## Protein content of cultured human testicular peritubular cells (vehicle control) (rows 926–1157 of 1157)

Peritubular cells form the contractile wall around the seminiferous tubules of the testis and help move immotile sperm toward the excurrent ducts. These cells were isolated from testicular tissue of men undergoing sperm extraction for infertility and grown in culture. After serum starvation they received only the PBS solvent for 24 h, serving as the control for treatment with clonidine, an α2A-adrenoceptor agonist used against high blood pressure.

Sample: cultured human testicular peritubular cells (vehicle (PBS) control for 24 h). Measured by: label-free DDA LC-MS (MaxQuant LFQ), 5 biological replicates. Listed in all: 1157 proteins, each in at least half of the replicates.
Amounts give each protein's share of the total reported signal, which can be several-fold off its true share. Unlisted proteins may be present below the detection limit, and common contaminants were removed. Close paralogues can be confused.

| symbol | name | share (ppm) | found in |
| --- | --- | --- | --- |
| PRKCA | Protein kinase C alpha type | 64 | 4/5 |
| RPS10/RPS10P5 | Small ribosomal subunit protein eS10 | 64 | 5/5 |
| PDXK | Pyridoxal kinase | 64 | 4/5 |
| FGF2 | Fibroblast growth factor 2 | 63 | 3/5 |
| PARVA | Alpha-parvin | 63 | 5/5 |
| CRELD2 | Protein disulfide isomerase CRELD2 | 63 | 5/5 |
| GSPT1/GSPT2 | Eukaryotic peptide chain release factor GTP-binding subunit ERF3A | 63 | 5/5 |
| GYG1 | Glycogenin-1 | 63 | 5/5 |
| CHMP2B | Charged multivesicular body protein 2b | 63 | 5/5 |
| HEXA | Beta-hexosaminidase subunit alpha | 63 | 5/5 |
| EIF3J | Eukaryotic translation initiation factor 3 subunit J | 62 | 4/5 |
| TMED7 | Transmembrane emp24 domain-containing protein 7 | 62 | 4/5 |
| PSMC6 | 26S proteasome regulatory subunit 10B | 62 | 5/5 |
| LOX | Protein-lysine 6-oxidase | 62 | 5/5 |
| PABPC4 | Polyadenylate-binding protein 4 | 62 | 5/5 |
| LIMS1/LIMS2 | LIM and senescent cell antigen-like-containing domain protein 1 | 62 | 4/5 |
| SNAP23 | Synaptosomal-associated protein 23 | 62 | 4/5 |
| BST1 | ADP-ribosyl cyclase/cyclic ADP-ribose hydrolase 2 | 61 | 4/5 |
| PSMD13 | 26S proteasome non-ATPase regulatory subunit 13 | 61 | 5/5 |
| ABCF1 | ATP-binding cassette sub-family F member 1 | 61 | 5/5 |
| IL33 | Interleukin-33 | 61 | 4/5 |
| TPP1 | Tripeptidyl-peptidase 1 | 61 | 5/5 |
| EHD1 | EH domain-containing protein 1 | 61 | 5/5 |
| PXN | Paxillin | 61 | 4/5 |
| NHERF1 | Na(+)/H(+) exchange regulatory cofactor NHE-RF1 | 60 | 5/5 |
| BSG | Basigin | 60 | 5/5 |
| UBE2V2 | Ubiquitin-conjugating enzyme E2 variant 2 | 60 | 3/5 |
| UGP2 | UTP--glucose-1-phosphate uridylyltransferase | 60 | 4/5 |
| NEXN | Nexilin | 60 | 4/5 |
| HNRNPA0 | Heterogeneous nuclear ribonucleoprotein A0 | 60 | 5/5 |
| PRCP | Lysosomal Pro-X carboxypeptidase | 60 | 5/5 |
| FKBP7 | Peptidyl-prolyl cis-trans isomerase FKBP7 | 59 | 5/5 |
| EML4 | Echinoderm microtubule-associated protein-like 4 | 59 | 3/5 |
| DYNLL2 | Dynein light chain 2, cytoplasmic | 59 | 4/5 |
| ABHD14B | Putative protein-lysine deacylase ABHD14B | 59 | 4/5 |
| GFUS | GDP-L-fucose synthase | 58 | 4/5 |
| FARSB | Phenylalanine--tRNA ligase beta subunit | 58 | 5/5 |
| SNX5 | Sorting nexin-5 | 58 | 4/5 |
| C1QBP | Complement component 1 Q subcomponent-binding protein, mitochondrial | 58 | 5/5 |
| NOMO3/NOMO1/NOMO2 | BOS complex subunit NOMO3 | 58 | 5/5 |
| PPP2R2A | Serine/threonine-protein phosphatase 2A 55 kDa regulatory subunit B alpha isoform | 58 | 4/5 |
| DNAJC10 | DnaJ homolog subfamily C member 10 | 58 | 4/5 |
| RSL1D1 | Ribosomal L1 domain-containing protein 1 | 57 | 3/5 |
| EPDR1 | Mammalian ependymin-related protein 1 | 57 | 3/5 |
| GOT1 | Aspartate aminotransferase, cytoplasmic | 57 | 5/5 |
| CSDE1 | Cold shock domain-containing protein E1 | 57 | 4/5 |
| NSDHL | Sterol-4-alpha-carboxylate 3-dehydrogenase, decarboxylating | 57 | 4/5 |
| HGS | Hepatocyte growth factor-regulated tyrosine kinase substrate | 57 | 4/5 |
| FARP1 | FERM, ARHGEF and pleckstrin domain-containing protein 1 | 56 | 5/5 |
| NDUFA5 | NADH dehydrogenase [ubiquinone] 1 alpha subcomplex subunit 5 | 56 | 4/5 |
| SQOR | Sulfide:quinone oxidoreductase, mitochondrial | 56 | 4/5 |
| CEMIP | Cell migration-inducing and hyaluronan-binding protein | 55 | 3/5 |
| ERLIN1 | Erlin-1 | 55 | 4/5 |
| MAP1A | Microtubule-associated protein 1A | 55 | 5/5 |
| PAFAH1B1 | Platelet-activating factor acetylhydrolase IB subunit beta | 55 | 4/5 |
| SNRPD1 | Small nuclear ribonucleoprotein Sm D1 | 55 | 5/5 |
| AP1B1 | AP-1 complex subunit beta-1 | 55 | 4/5 |
| PCMT1 | Protein-L-isoaspartate(D-aspartate) O-methyltransferase | 54 | 4/5 |
| RALY | RNA-binding protein Raly | 54 | 5/5 |
| PUF60 | Poly(U)-binding-splicing factor PUF60 | 54 | 5/5 |
| CNBP | CCHC-type zinc finger nucleic acid binding protein | 54 | 3/5 |
| UCHL3 | Ubiquitin carboxyl-terminal hydrolase isozyme L3 | 54 | 5/5 |
| S100A4 | Protein S100-A4 | 54 | 3/5 |
| LAMTOR1 | Ragulator complex protein LAMTOR1 | 54 | 4/5 |
| CPNE3 | Copine-3 | 54 | 5/5 |
| EIF5 | Eukaryotic translation initiation factor 5 | 53 | 5/5 |
| CBS | Cystathionine beta-synthase | 53 | 4/5 |
| CPSF6 | Cleavage and polyadenylation specificity factor subunit 6 | 53 | 5/5 |
| PDHA1 | Pyruvate dehydrogenase E1 component subunit alpha, somatic form, mitochondrial | 53 | 5/5 |
| SEC24D | Protein transport protein Sec24D | 52 | 4/5 |
| QPRT | Nicotinate-nucleotide pyrophosphorylase [carboxylating] | 52 | 4/5 |
| GSR | Glutathione reductase, mitochondrial | 52 | 4/5 |
| EIF3D | Eukaryotic translation initiation factor 3 subunit D | 52 | 4/5 |
| MAT2B | Methionine adenosyltransferase 2 subunit beta | 51 | 5/5 |
| SEC23IP | SEC23-interacting protein | 51 | 5/5 |
| PRPS1/PRPS1L1 | Ribose-phosphate pyrophosphokinase 1 | 51 | 3/5 |
| RBM14 | RNA-binding protein 14 | 50 | 5/5 |
| NMT1 | Glycylpeptide N-tetradecanoyltransferase 1 | 50 | 4/5 |
| ATXN2L | Ataxin-2-like protein | 50 | 5/5 |
| SNX9 | Sorting nexin-9 | 50 | 4/5 |
| MGARP | Protein MGARP | 50 | 4/5 |
| LRRC47 | Leucine-rich repeat-containing protein 47 | 50 | 4/5 |
| STOML2 | Stomatin-like protein 2, mitochondrial | 49 | 5/5 |
| SVIL | Supervillin | 49 | 4/5 |
| PARP1 | Poly [ADP-ribose] polymerase 1 | 49 | 4/5 |
| CCDC47 | PAT complex subunit CCDC47 | 49 | 3/5 |
| H1-10 | Histone H1.10 | 49 | 4/5 |
| MAT2A | S-adenosylmethionine synthase isoform type-2 | 49 | 5/5 |
| PLOD2 | Procollagen-lysine,2-oxoglutarate 5-dioxygenase 2 | 48 | 3/5 |
| SNRPF | Small nuclear ribonucleoprotein F | 48 | 3/5 |
| CHTOP | Chromatin target of PRMT1 protein | 48 | 4/5 |
| FSTL1 | Follistatin-related protein 1 | 48 | 4/5 |
| UAP1 | UDP-N-acetylhexosamine pyrophosphorylase | 48 | 5/5 |
| PSME2 | Proteasome activator complex subunit 2 | 48 | 3/5 |
| GFPT1 | Glutamine--fructose-6-phosphate aminotransferase [isomerizing] 1 | 47 | 4/5 |
| SERPINB6 | Serpin B6 | 47 | 5/5 |
| GRPEL1 | GrpE protein homolog 1, mitochondrial | 47 | 5/5 |
| GNAS/GNAL | Guanine nucleotide-binding protein G(s) subunit alpha isoforms short | 47 | 3/5 |
| SRP14 | Signal recognition particle 14 kDa protein | 47 | 3/5 |
| PTRHD1 | Putative peptidyl-tRNA hydrolase PTRHD1 | 47 | 3/5 |
| PAWR | PRKC apoptosis WT1 regulator protein | 46 | 3/5 |
| CPQ | Carboxypeptidase Q | 46 | 3/5 |
| TIPRL | TIP41-like protein | 46 | 3/5 |
| LTA4H | Leukotriene A-4 hydrolase | 46 | 3/5 |
| CNP | 2',3'-cyclic-nucleotide 3'-phosphodiesterase | 46 | 4/5 |
| AFG3L2 | Mitochondrial inner membrane m-AAA protease component AFG3L2 | 46 | 4/5 |
| RMDN1 | Regulator of microtubule dynamics protein 1 | 45 | 3/5 |
| PMPCB | Mitochondrial-processing peptidase subunit beta | 45 | 5/5 |
| AKR1C2 | Aldo-keto reductase family 1 member C2 | 45 | 3/5 |
| PSMB2 | Proteasome subunit beta type-2 | 44 | 5/5 |
| EHD2 | EH domain-containing protein 2 | 44 | 5/5 |
| LONP1 | Lon protease homolog, mitochondrial | 44 | 4/5 |
| CSNK2B | Casein kinase II subunit beta | 43 | 4/5 |
| TBCB | Tubulin-folding cofactor B | 43 | 3/5 |
| NAGK | N-acetyl-D-glucosamine kinase | 43 | 3/5 |
| MXRA7 | Matrix-remodeling-associated protein 7 | 43 | 4/5 |
| ITGAV | Integrin alpha-V | 42 | 3/5 |
| KANK2 | KN motif and ankyrin repeat domain-containing protein 2 | 41 | 4/5 |
| CYP1B1 | Cytochrome P450 1B1 | 40 | 4/5 |
| SNX1 | Sorting nexin-1 | 40 | 5/5 |
| EIF3E | Eukaryotic translation initiation factor 3 subunit E | 40 | 3/5 |
| SCPEP1 | Retinoid-inducible serine carboxypeptidase | 40 | 4/5 |
| SEPTIN10 | Septin-10 | 40 | 4/5 |
| TMED9 | Transmembrane emp24 domain-containing protein 9 | 40 | 3/5 |
| NCEH1 | Neutral cholesterol ester hydrolase 1 | 39 | 5/5 |
| NASP | Nuclear autoantigenic sperm protein | 39 | 3/5 |
| IARS2 | Isoleucine--tRNA ligase, mitochondrial | 39 | 4/5 |
| RAB22A | Ras-related protein Rab-22A | 39 | 4/5 |
| MYO1B | Unconventional myosin-Ib | 39 | 4/5 |
| CKB | Creatine kinase B-type | 39 | 3/5 |
| POR | NADPH--cytochrome P450 reductase | 39 | 4/5 |
| CNPY3 | Protein canopy homolog 3 | 39 | 3/5 |
| RAB23 | Ras-related protein Rab-23 | 39 | 4/5 |
| MRC2 | C-type mannose receptor 2 | 39 | 4/5 |
| SNX6 | Sorting nexin-6 | 39 | 3/5 |
| UFM1 | Ubiquitin-fold modifier 1 | 38 | 5/5 |
| NQO2 | Ribosyldihydronicotinamide dehydrogenase [quinone] | 38 | 3/5 |
| TOP1 | DNA topoisomerase 1 | 38 | 3/5 |
| STING1 | Stimulator of interferon genes protein | 37 | 4/5 |
| GNB4 | Guanine nucleotide-binding protein subunit beta-4 | 37 | 3/5 |
| SACM1L | Phosphatidylinositol-3-phosphatase SAC1 | 37 | 3/5 |
| VBP1 | Prefoldin subunit 3 | 36 | 4/5 |
| SUMF2 | Inactive C-alpha-formylglycine-generating enzyme 2 | 36 | 3/5 |
| RBMS1 | RNA-binding motif, single-stranded-interacting protein 1 | 36 | 4/5 |
| DYNC1LI2 | Cytoplasmic dynein 1 light intermediate chain 2 | 35 | 4/5 |
| HMGA2 | High mobility group protein HMGI-C | 35 | 3/5 |
| LETM1 | Mitochondrial proton/calcium exchanger protein | 35 | 3/5 |
| GMPR2 | GMP reductase 2 | 35 | 3/5 |
| ILK | Scaffold protein ILK | 35 | 4/5 |
| GRHPR | Glyoxylate reductase/hydroxypyruvate reductase | 35 | 3/5 |
| LMAN2 | Vesicular integral-membrane protein VIP36 | 34 | 3/5 |
| ITPA | Inosine triphosphate pyrophosphatase | 34 | 3/5 |
| TIMM13 | Mitochondrial import inner membrane translocase subunit Tim13 | 34 | 5/5 |
| COPB1 | Coatomer subunit beta | 33 | 3/5 |
| PPA2 | Inorganic pyrophosphatase 2, mitochondrial | 33 | 3/5 |
| NPLOC4 | Nuclear protein localization protein 4 homolog | 33 | 3/5 |
| P3H3 | Prolyl 3-hydroxylase 3 | 32 | 5/5 |
| CKAP5 | Cytoskeleton-associated protein 5 | 32 | 4/5 |
| PEX19 | Peroxisomal biogenesis factor 19 | 32 | 4/5 |
| DHX15 | ATP-dependent RNA helicase DHX15 | 32 | 4/5 |
| CIRBP | Cold-inducible RNA-binding protein | 32 | 5/5 |
| TNS1 | Tensin-1 | 32 | 3/5 |
| GNPDA1 | Glucosamine-6-phosphate deaminase 1 | 32 | 3/5 |
| RHOC | Rho-related GTP-binding protein RhoC | 31 | 3/5 |
| TGOLN2 | Trans-Golgi network integral membrane protein 2 | 31 | 3/5 |
| YTHDF3/YTHDF1 | YTH domain-containing family protein 3 | 31 | 3/5 |
| PURB | Transcriptional regulator protein Pur-beta | 31 | 3/5 |
| BLVRA | Biliverdin reductase A | 31 | 3/5 |
| KPNA4 | Importin subunit alpha-3 | 31 | 3/5 |
| ACBD3 | Golgi resident protein GCP60 | 30 | 3/5 |
| FARSA | Phenylalanine--tRNA ligase alpha subunit | 30 | 4/5 |
| MIA3 | Transport and Golgi organization protein 1 homolog | 30 | 3/5 |
| TUBB2A | Tubulin beta-2A chain | 30 | 3/5 |
| ARL8B/ARL8A | ADP-ribosylation factor-like protein 8B | 30 | 3/5 |
| UFL1 | E3 UFM1-protein ligase 1 | 30 | 3/5 |
| ATG3 | Ubiquitin-like-conjugating enzyme ATG3 | 30 | 3/5 |
| U2AF1L4/U2AF1 | Splicing factor U2AF 26 kDa subunit | 30 | 3/5 |
| PSMB3 | Proteasome subunit beta type-3 | 30 | 3/5 |
| ZC3HAV1 | Zinc finger CCCH-type antiviral protein 1 | 29 | 4/5 |
| SRPRA | Signal recognition particle receptor subunit alpha | 29 | 3/5 |
| ATP5F1C | ATP synthase F(1) complex subunit gamma, mitochondrial | 29 | 5/5 |
| CCDC50 | Coiled-coil domain-containing protein 50 | 29 | 3/5 |
| GOLGB1 | Golgin subfamily B member 1 | 28 | 3/5 |
| UBA2 | SUMO-activating enzyme subunit 2 | 28 | 3/5 |
| RNPS1 | RNA-binding protein with serine-rich domain 1 | 28 | 3/5 |
| CPNE1 | Copine-1 | 28 | 4/5 |
| POLR2E | DNA-directed RNA polymerases I, II, and III subunit RPABC1 | 28 | 3/5 |
| NUP62 | Nuclear pore glycoprotein p62 | 28 | 4/5 |
| CEP170 | Centrosomal protein of 170 kDa | 27 | 3/5 |
| HIBCH | 3-hydroxyisobutyryl-CoA hydrolase, mitochondrial | 27 | 3/5 |
| GLB1 | Beta-galactosidase | 27 | 4/5 |
| ATAD3A | ATPase family AAA domain-containing protein 3A | 27 | 3/5 |
| EEF1E1 | Eukaryotic translation elongation factor 1 epsilon-1 | 27 | 3/5 |
| MTAP | S-methyl-5'-thioadenosine phosphorylase | 27 | 3/5 |
| RSU1 | Ras suppressor protein 1 | 27 | 3/5 |
| EIF2AK2 | Interferon-induced, double-stranded RNA-activated protein kinase | 27 | 4/5 |
| RO60 | RNA-binding protein RO60 | 26 | 3/5 |
| GGCT | Gamma-glutamylcyclotransferase | 26 | 3/5 |
| FXR1/FXR2 | RNA-binding protein FXR1 | 26 | 3/5 |
| PRRC1 | Protein PRRC1 | 26 | 3/5 |
| OAT | Ornithine aminotransferase, mitochondrial | 26 | 3/5 |
| EPS15L1 | Epidermal growth factor receptor substrate 15-like 1 | 25 | 3/5 |
| CD81 | CD81 antigen | 25 | 3/5 |
| QARS1 | Glutamine--tRNA ligase | 25 | 4/5 |
| ABRACL | Costars family protein ABRACL | 25 | 4/5 |
| VPS26A | Vacuolar protein sorting-associated protein 26A | 25 | 4/5 |
| SF3A3 | Splicing factor 3A subunit 3 | 24 | 3/5 |
| EIF3M | Eukaryotic translation initiation factor 3 subunit M | 24 | 3/5 |
| IGF2BP2 | Insulin-like growth factor 2 mRNA-binding protein 2 | 24 | 3/5 |
| PBXIP1 | Pre-B-cell leukemia transcription factor-interacting protein 1 | 24 | 3/5 |
| SH2D4A | SH2 domain-containing protein 4A | 23 | 3/5 |
| EIF3F | Eukaryotic translation initiation factor 3 subunit F | 23 | 4/5 |
| LAMTOR2 | Ragulator complex protein LAMTOR2 | 23 | 4/5 |
| PCK2 | Phosphoenolpyruvate carboxykinase [GTP], mitochondrial | 23 | 3/5 |
| COPS9 | COP9 signalosome complex subunit 9 | 22 | 4/5 |
| VTA1 | Vacuolar protein sorting-associated protein VTA1 homolog | 22 | 3/5 |
| HNRNPH2 | Heterogeneous nuclear ribonucleoprotein H2 | 21 | 3/5 |
| LSM7 | U6 snRNA-associated Sm-like protein LSm7 | 20 | 3/5 |
| ETHE1 | Persulfide dioxygenase ETHE1, mitochondrial | 20 | 3/5 |
| XPO1 | Exportin-1 | 19 | 3/5 |
| TIMM10 | Mitochondrial import inner membrane translocase subunit Tim10 | 18 | 3/5 |
| EIF2S2 | Eukaryotic translation initiation factor 2 subunit 2 | 18 | 3/5 |
| DPP3 | Dipeptidyl peptidase 3 | 18 | 3/5 |
| TIAL1 | Nucleolysin TIAR | 18 | 3/5 |
| PPP1R7 | Protein phosphatase 1 regulatory subunit 7 | 17 | 4/5 |
| PSMD8 | 26S proteasome non-ATPase regulatory subunit 8 | 17 | 3/5 |
| NUP93 | Nuclear pore complex protein Nup93 | 17 | 3/5 |
| COPS3 | COP9 signalosome complex subunit 3 | 17 | 3/5 |
| PPIC | Peptidyl-prolyl cis-trans isomerase C | 16 | 3/5 |
| CNN1 | Calponin-1 | 15 | 3/5 |
| RAB18 | Ras-related protein Rab-18 | 13 | 3/5 |
| NUDT21 | Cleavage and polyadenylation specificity factor subunit 5 | 9.6 | 3/5 |